## Outer membrane protein OprM (oprM) in Pseudomonas aeruginosa

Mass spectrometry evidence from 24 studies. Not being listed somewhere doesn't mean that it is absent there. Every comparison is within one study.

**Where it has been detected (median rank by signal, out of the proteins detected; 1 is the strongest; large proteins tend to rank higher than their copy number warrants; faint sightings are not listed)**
  cultured cells (Pseudomonas aeruginosa with Pseudomonas phage WCHPA-P1) — #200 of 3400 (1 study)
  cultured cells — #250 of 2700 (17 studies, middle half 110 to 340)
  pellicle biofilm — #210 of 1800 (1 study)
  cultured cells (Pseudomonas aeruginosa with Pseudomonas phage phiKZ) — #600 of 3000 (2 studies, 270 to 930)
  intracellular in epithelial cells (Pseudomonas aeruginosa with Homo sapiens) — #820 of 4200 (1 study)
  cultured cells (Pseudomonas aeruginosa with Achromobacter xylosoxidans) — #420 of 840 (1 study)

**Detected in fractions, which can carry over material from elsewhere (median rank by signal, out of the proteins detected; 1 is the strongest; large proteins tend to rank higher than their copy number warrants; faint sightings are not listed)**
  cultured cells, outer membrane — #25 of 490 (1 study)
  cultured cells, extracellular vesicles — #300 of 1500 (2 studies, 240 to 360)
  cultured cells, membranes — #790 of 3600 (1 study)

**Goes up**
  Pseudomonas aeruginosa clinical isolate LESB58 grown in cation-adjusted Mueller-Hinton broth | carbenicillin (4 h) vs untreated 4 h control | 2x (n=4)
  Pseudomonas aeruginosa cultured in LB medium to early stationary phase | oxaborole-resistant mutant 9 vs wild type | 2.8x (n=4)

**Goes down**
  Pseudomonas aeruginosa PA14 cultures | SsoPox W263I lactonase vs inactive SsoPox 5A8 | 3.7x (n=4)
  Pseudomonas aeruginosa PA14 cultures | SsoPox W263I plus GcL lactonases vs inactive SsoPox 5A8 | 3x (n=4)
  Pseudomonas aeruginosa UCBPP-PA14 cells in MOPS minimal medium | nutrient-replete growth vs 48 h nitrogen starvation | 2.8x (n=4)

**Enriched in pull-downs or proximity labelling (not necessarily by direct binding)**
  total lysate of Pseudomonas aeruginosa PAO1 | CyC32yne probe pull-down vs DMSO control pull-down | 3.1x (n=3)